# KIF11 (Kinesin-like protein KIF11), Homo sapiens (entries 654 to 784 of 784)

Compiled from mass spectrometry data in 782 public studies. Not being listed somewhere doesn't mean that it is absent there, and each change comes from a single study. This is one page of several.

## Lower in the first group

  human MM.1S multiple myeloma cells; palbociclib (24 h) vs DMSO: 3.2x (n=2)
  human MM.1S multiple myeloma cells; YKL-06-102 (24 h) vs DMSO: 2.5x (n=2)
  human MM1.S multiple myeloma cells; dexamethasone vs solvent control: 1.6x (n=4)
  human MO3.13 oligodendroglial cell line; PMA vs untreated: 1.6x (n=3)
  human MOLM-14 acute myeloid leukemia cells; 100 nM crenolanib vs DMSO control: 2x (n=3)
  human MOLM-14 acute myeloid leukemia cells; crenolanib plus HPI-1 combination vs DMSO control: 2.4x (n=3)
  extracellular vesicles secreted by human MOLM-14 acute myeloid leukemia cells; 100 nM crenolanib vs DMSO control: 2.3x (n=3)
  extracellular vesicles secreted by human MOLM-14 acute myeloid leukemia cells; 10 nM crenolanib plus 50 nM HPI-1 vs DMSO control: 2x (n=3)
  human NB1 neuroblastoma cells; ALKAL2 with lorlatinib vs ALKAL2 alone, 24 h: 1.8x (n=2)
  human NCI-H1944 lung adenocarcinoma cells; IFN-γ (48 h) vs no IFN-γ, both with PTP4A1 siRNA: 1.5x (n=3)
  3D neural stem cell spheroids derived from human SBAD2 iPSCs by neural induction vs human SBAD2 induced pluripotent stem cells; day 21 neural stem cells vs day 0 iPSCs: 1.9x (n=5)
  human OCI-Ly18 diffuse large B cell lymphoma cells; DOT1L inhibitor plus EZH2 inhibitor vs DMSO: 1.6x (n=4)
  human OMM2.5 uveal melanoma cells expressing Cas9 with a doxycycline-inducible CDS2 sgRNA; doxycycline-induced CDS2 knockout vs DMSO vehicle: 3.5x (n=3)
  human high-grade serous ovarian cancer cells; BCL2 inhibitor (72 h) vs DMSO: 3.6x (n=3)
  human high-grade serous ovarian cancer cells; MEK inhibitor (72 h) vs DMSO: 2.7x (n=3)
  human PANC-1 pancreatic cancer cells; RMC-7977 (24 h) vs DMSO: 1.8x (n=3)
  human PANC-1 pancreatic cancer cells; RMC-7977 (168 h) vs DMSO: 2.5x (n=3)
  human pancreatic ductal adenocarcinoma cells; sotorasib (3 days) vs DMSO: 1.6x (n=3)
  human pancreatic ductal adenocarcinoma cells; sotorasib (5 days) vs DMSO: 1.9x (n=3)
  pancreatic cells differentiated in vitro from human embryonic stem cell line HUES8; day 59 duct-like organoids vs day 13 pancreatic progenitors: 2x (n=3)
  human PaTu-8902 pancreatic cancer cells; 500 nM brequinar (7 days) vs DMSO: 1.3x (n=3)
  human PC3 cells; compound T (48 h) vs DMSO: 2.1x (n=3)
  human PC-3 prostate cancer cells; β-boswellic acid (50 µM, 48 h) vs untreated: 3.5x (n=3)
  human POE Ewing sarcoma cells with doxycycline-inducible EWSR1-FLI1 shRNA; doxycycline-induced EWSR1-FLI1 knockdown vs untreated: 1.8x (n=3)
  human RC-K8 lymphoma cell clones; ZNF217 knockout vs wild type: 1.4x (n=4)
  human ReNcell neural stem cells differentiated into neurons; day 3 vs day 0 of neuronal induction, 2D culture: 8.8x (n=2)
  human ReNcell neural stem cells differentiated into neurons; day 8 vs day 0 of neuronal induction, 2D culture: 7.7x (n=2)
  human ReNcell neural stem cells differentiated into neurons; day 18 vs day 0 of neuronal induction, 2D culture: 4.2x (n=2)
  human ReNcell neural stem cells differentiated into neurons; day 18 vs day 0 of neuronal induction, 3D culture: 2.2x (n=2)
  human RKO colorectal cancer cells; miR-497-5p mimic vs negative control mimic: 1.8x (n=3)
  human SH-SY5Y neuroblastoma cells; retinoic acid (7 days) vs vehicle: 2.4x (n=3)
  human SH-SY5Y neuroblastoma cells; FT671 vs DMSO, undifferentiated: 2x (n=3)
  human SH-SY5Y neuroblastoma cells; retinoic acid then retinoic acid plus TPA in 10% FBS for 6 days vs undifferentiated: 2.6x (n=3)
  human SH-SY5Y neuroblastoma cells; differentiation for 10 days vs undifferentiated, wild type: 23x (n=3)
  human SKBR3 cells; 10-fold excess cysteine vs complete medium (24 h): 2x (n=3)
  human SK-HEP-1 hepatocellular carcinoma cells; 3D culture vs 2D culture: 1.9x (n=4)
  human pluripotent stem cells differentiating into cerebral organoids; 8 days vs 0 min of differentiation: 1.4x (n=4)
  patient-derived SU-DIPGXIII diffuse midline glioma cells; FB23-2 (8 µM, 24 h) vs DMSO: 4.2x (n=3)
  human SW1222 colorectal cancer cells; hypoxia vs normoxia, both at pH 6.4: 2.3x (n=3)
  human SW1222 colorectal cancer cells; acidic pH 6.4 vs pH 7.4, both in hypoxia: 2.3x (n=3)
  human SW620 colorectal adenocarcinoma cells vs human SW480 colorectal adenocarcinoma cells; SW620 vs SW480 cells: 1.3x (n=3)
  intact dorsal forebrain-enriched telencephalic organoids grown from human H9 embryonic stem cells; day 60 vs day 40: 1.3x (n=3)
  PMA-differentiated human THP-1 macrophages vs human THP-1 cells; PMA-differentiated M0 macrophages vs undifferentiated THP-1 monocytes: quantified only in THP-1 monocytes (n=3)
  human U2OS osteosarcoma cells; Nutlin-3a (24 h) vs DMSO, in parental cells: 2.5x (n=10)
  human U2OS osteosarcoma cells; Nutlin-3a (24 h) vs DMSO, in RFX7 knock-out cells: 2.9x (n=10)
  human UM-Chor1 chordoma cells expressing Cas9; TBXT-inhibiting DARPin D4 vs control DARPin E3_5, both with non-targeting sgRNA: 2.5x (n=3)
  human VCaP prostate cancer cells after 2 days in hormone-deprived medium; 1 nM R1881 for 28 h vs DMSO: 1.6x (n=3)
  human VL-17A cells (HepG2 derivative overexpressing alcohol dehydrogenase and CYP2E1); 100 mM ethanol for 48 h vs untreated: 1.9x (n=5)
  human WaGa Merkel cell carcinoma cells; TA shRNA knockdown vs no knockdown, both with doxycycline for 9 days: quantified only in control (n=3)
  human WERI-RB1 retinoblastoma cells; etoposide-resistant WERI-ETOR vs parental WERI-RB1: 1.6x (n=5)
  human WI-38 fibroblast cells; aging vs control: 6.8x

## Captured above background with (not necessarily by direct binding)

  streptavidin pull-downs from human cells expressing miniTurbo-OPTN-GFP; biotin labeling vs no biotin, both after bafilomycin A1 pretreatment: 6.3x (n=4)
  tagged-bait pull-downs from human Flp-In T-REx 293 cells; ADAR1 p150 EAA mutant bait vs GFP control bait, no interferon: quantified only in p150 EAA untreated (n=3)
  anti-HA pull-downs from human HEK293 cells; wild-type HA-N-MYC pull-down vs control pull-down: 2.3x (n=2)
  anti-HA pull-downs from human HEK293 cells; P44L HA-N-MYC pull-down vs control pull-down: 2.8x (n=2)
  streptavidin pull-downs of biotinylated proteins from human HEK293 Flp-In T-REx cells expressing FLAG-TurboID constructs; RNPS1 C-terminal deletion-TurboID vs NLS-TurboID control: 2.1x (n=4)
  streptavidin pull-downs of biotinylated proteins from human HEK293 Flp-In T-REx cells expressing FLAG-TurboID constructs; RNPS1 RRM-TurboID vs NLS-TurboID control: 2.5x (n=4)
  APEX2 proximity-labelling streptavidin pull-downs from human HEK293 Flp-In T-REx cells; APEX2-ULK1 vs APEX2 alone, both with non-targeting siRNA: 4.9x (n=3)
  APEX2 proximity-labelling streptavidin pull-downs from human HEK293 Flp-In T-REx cells; APEX2-ULK1 vs APEX2 alone, both with FIP200 siRNA: 2.4x (n=3)
  anti-FLAG pull-downs from human HEK-293 cells; MAGOH-Δ37 pull-down vs anti-FLAG control: 2.3x (n=3)
  streptavidin pull-downs of biotinylated proteins from human HEK293 DPP9 knockout Flp-In T-REx cells; HA-miniTurboID-DPP9 S730A pull-down vs cells without bait, both with thapsigargin: 15x (n=2)
  anti-FLAG pull-downs from human HEK293T cells; FLAG-SCRIB pull-down vs control pull-down: 5x (n=9)
  streptavidin pull-downs from human HEK293T cells transiently expressing BirA* fusion proteins; HDAC1-BirA* pull-down vs BirA*-NLS: 3.5x (n=3)
  streptavidin pull-downs from human HEK293T cells transiently expressing BirA* fusion proteins; BirA*-PHF21A pull-down vs BirA*-NLS: 2.7x (n=3)
  Strep-Tactin pull-downs from human HEK293T whole cell extract; Strep-tagged ubiquitin pull-down vs empty beads: 4.8x (n=3)
  streptavidin pull-downs from human HEK293T cells expressing TurboID, treated with biotin; TurboID-FOXQ1 pull-down vs TurboID alone: 3.8x (n=4)
  human 293T cells expressing APEX2 alone or APEX2-tagged ER exit site components; APEX2-SEC12 vs APEX2 alone, in parental cells: quantified only in PAR SEC12 (n=4)
  human 293T cells expressing APEX2 alone or APEX2-tagged ER exit site components; APEX2-SEC13 vs APEX2 alone, in parental cells: quantified only in PAR SEC13 (n=4)
  human 293T cells expressing APEX2 alone or APEX2-tagged ER exit site components; APEX2-SEC23B vs APEX2 alone, in parental cells: quantified only in PAR SEC23B (n=4)
  human 293T cells expressing APEX2 alone or APEX2-tagged ER exit site components; APEX2-SEC24A vs APEX2 alone, in parental cells: quantified only in PAR SEC24A (n=4); this study has 8 more such comparisons
  streptavidin pull-downs from human HEK293T (Flp-In T-REx 293) cells with tetracycline-induced expression of the biotin ligase BirA*, grown with biotin; PSMC2-BirA* pull-down vs BirA* alone: 4.4x (n=4)
  streptavidin pull-downs of biotinylated proteins from human HEK293T cells; APEX2-HspB2 with equimolar HspB3 vs APEX2-NLS control: quantified only in HspB2 + HspB3 equimolar (n=2)
  BioID2 streptavidin pull-downs from human HEK293T cells; BioID2-LRRK2 pull-down vs BioID2 tag alone: 7.9x (n=9)
  Strep-Tactin pull-downs from human HEK293T cells; AKAP2 pull-down vs empty vector pull-down: quantified only in AKAP2 bait (n=3)
  anti-FLAG pull-downs from mitochondria of human HEK293T cells; TOMM22-FLAG pull-down vs empty vector pull-down: quantified only in TOMM22-FLAG (n=4)
  anti-GFP pull-downs from human HEK293T cells transfected with GFP constructs; BBS6-GFP pull-down vs GFP alone: quantified only in BBS6 bait (n=4)
  FLAG-GFP tandem affinity purifications from human MCF10A cells; FLAG-GFP PPP2R1A pull-down vs FLAG-GFP alone: quantified only in MCF10A PPP2R1A (n=3)
  FLAG-GFP tandem affinity purifications from human MDA-MB-231 cells; FLAG-GFP PPP2R1A pull-down vs FLAG-GFP alone: quantified only in MDA PPP2R1A (n=3)
  human Group 3 medulloblastoma cells; NDP52 IP vs control IP, both irradiated: 2.4x (n=3)
  streptavidin pull-downs from patient-derived glioblastoma culture U3047MG; endocytosed biotinylated capture vs control capture, hypoxia: quantified only in Endocytosed hypoxia (n=3)
  KMT2A-rearranged B-cell precursor acute lymphoblastic leukemia patient-derived xenograft cells isolated from spleens of NSG mice; surface biotinylation pull-down vs non-biotinylated control: quantified only in Biotinylated (n=11)
  anti-rabbit IgG and antibody pull-downs from human PC-3M prostate cancer cells; anti-KMT9α pull-down vs rabbit IgG: quantified only in KMT9α IP (n=3)
  streptavidin pull-downs from human SH-SY5Y cells stably expressing myc-APEX2-CCNF; APEX2-CCNF biotinylation with biotin-phenol vs without biotin-phenol: 2.6x (n=3)
  APEX2 proximity-labelling streptavidin pull-downs from human U2OS Flp-In T-REx cells expressing mitochondria-anchored FRB-FIS1; APEX2-ULK1 wild type vs APEX2 alone, both tethered to mitochondria: 5.1x (n=3)

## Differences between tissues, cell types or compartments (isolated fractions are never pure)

  Homo sapiens; cancer-associated fibroblasts vs cancer cell lines: 3.1x lower (n=3)
  Homo sapiens cultured cells; nucleus vs cytoplasm in mock-infected cells: 6.6x lower (n=4)
  Homo sapiens; cultured fibroblasts vs cultured keratinocytes: 5.6x higher (n=5)
  Homo sapiens; embryonic stem cells vs foreskin fibroblasts: quantified only in hESCs (n=3)
  Homo sapiens; fibroblasts vs iPSCs: 3.3x lower (n=3)
  Homo sapiens; foreskin fibroblasts vs H9 embryonic stem cells: 2x lower (n=3)
  Homo sapiens; foreskin fibroblasts vs HS980 embryonic stem cells: 2.3x lower (n=3)
  Homo sapiens; immortalized HCMEC/D3 cells vs primary HBMVEC: 3x higher (n=3)
  Homo sapiens; HCT116 vs HCT15 cells, both with BSA vehicle: 1.9x lower (n=6)
  Homo sapiens HEK293F cells; nuclear fraction vs cytoplasmic fraction: 2.2x lower (n=4)
  human HEK293T cells expressing cleavable epitope-tagged REEP5; microsomes vs cell lysate: 1.5x lower (n=3)
  human HEK293T cells expressing cleavable epitope-tagged SEC61b; microsomes vs cell lysate: 1.5x lower (n=3)
  Homo sapiens; HepG2 cells vs PH5CH hepatocytes: 6.3x lower (n=3)
  Homo sapiens; HT-29 cells vs iPSCs: 1.8x lower (n=3)
  Homo sapiens; Huh-7 Lunet hepatoma cells vs HEK293 cells: 3.6x lower (n=4)
  Homo sapiens; HUVECs vs iPSCs: 17x lower (n=3)
  Homo sapiens; KURAMOCHI vs OVSAHO cells: 2.1x lower (n=6)
  Homo sapiens; KURAMOCHI vs NIHOVCAR3 cells: 1.7x lower (n=6)
  human neural stem cells; nucleus vs whole cell input: 3.5x lower (n=4)
  human neural stem cells; nucleus vs cytosol: 4.5x lower (n=4)
  Homo sapiens; hSYN1::dTomato+ neurons vs SOX2::EGFP+ progenitors at day 90: 2.6x lower (n=3)
  Homo sapiens; hSYN1::dTomato+ neurons vs SOX2::EGFP+ progenitors at day 120: 3.5x lower (n=3)
  Homo sapiens; RKO cells vs iPSCs: 1.7x lower (n=3)

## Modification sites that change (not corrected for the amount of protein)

  K715 acetylation (P52732): human HAP1 cells; MS-275 (3 µM, 24 h) vs untreated: 2x higher (n=3)
  K803 acetylation (P52732): human HAP1 cells; MS-275 (3 µM, 24 h) vs untreated: 1.9x higher (n=3)
  K875 acetylation (P52732): human HAP1 cells; MS-275 (3 µM, 24 h) vs untreated: 1.4x higher (n=3)
  S1033 phosphorylation (P52732): human HaCaT cells; 10% serum (10 min) vs untreated: 1.8x higher (n=4)
  S1033 phosphorylation (P52732): human HCT116 cells; Salmonella infection (30 min) vs uninfected: 1.9x lower (n=3)
  S39 phosphorylation (P52732): human BL-2 Burkitt lymphoma cells; 30 min anti-IgM stimulation vs unstimulated, both with DMSO solvent: 1.6x higher (n=2)
  S7 phosphorylation (P52732): human pluripotent stem cells differentiating into cerebral organoids; 4 days vs 0 min of differentiation: 1.8x lower (n=4)
  S7 phosphorylation (P52732): human pluripotent stem cells differentiating into cerebral organoids; 8 days vs 0 min of differentiation: 1.7x lower (n=4)
  S931 phosphorylation (P52732): human ML-1 cells; 10% serum (10 min) vs untreated: 1.6x higher (n=4)
  T1029 phosphorylation (P52732): human retinal pigment epithelial cells; okadaic acid vs untreated: 7x higher (n=3)
  T926 phosphorylation (P52732): human BL-2 Burkitt lymphoma cells; 30 min anti-IgM stimulation vs unstimulated, both with DMSO solvent: 1.4x lower (n=2)
  T926 phosphorylation (P52732): FACS-sorted erythroid cells from in vitro differentiation of human CD34+ hematopoietic stem and progenitor cells; orthochromatic stage vs polychromatophilic stage: 3.5x lower (n=4)
  T926 phosphorylation (P52732): human H1975 lung adenocarcinoma cells; osimertinib-resistant AZR4 vs sensitive parental, both treated with 50 nM osimertinib for 1 h: 1.8x higher (n=3)
  T926 phosphorylation (P52732): human NCI-H358 lung cancer cells; MRTX1257 (72 h) vs DMSO: 1.7x lower (n=4)
  T926 phosphorylation (P52732): human MIA PaCa-2 pancreatic cancer cells; MRTX1257 (24 h) vs DMSO: 1.7x lower (n=4)
  T926 phosphorylation (P52732): human OVCAR5 ovarian cancer cells; cisplatin for 24 h vs untreated, V5-CT45 cells: 3.3x lower (n=4)
  T926 phosphorylation (P52732): human RPE1 epithelial cells; DYRK1B-SFB overexpression (doxycycline, 36 h) vs DYRK1B control line: 3.9x lower (n=2)
  T926 phosphorylation (P52732): human RPE-1 retinal pigment epithelial cells; DYRK1A(WT)-SFB overexpression vs parental: 2.6x lower (n=4)
  T926 phosphorylation (P52732): human RPE-1 retinal pigment epithelial cells; kinase-dead DYRK1A(K188R)-SFB vs wild-type DYRK1A-SFB overexpression: 3.9x higher (n=4)
  T926 phosphorylation (P52732): human pluripotent stem cells differentiating into cerebral organoids; 4 days vs 0 min of differentiation: 1.5x lower (n=4)
  T926 phosphorylation (P52732): human pluripotent stem cells differentiating into cerebral organoids; 8 days vs 0 min of differentiation: 1.8x lower (n=4)
  T926 phosphorylation (P52732): human SW-480 colorectal adenocarcinoma cells; LB-100 (4 µM, 12 h) vs untreated: 2.4x higher (n=4)
  T926 phosphorylation (P52732): human SW837 colorectal cancer cells; MRTX1257 (72 h) vs DMSO: 1.7x lower (n=4)
  T926 phosphorylation (P52732): human U251 glioblastoma cells; 10 µM ALGERNON (72 h) vs untreated: 3.3x higher (n=4)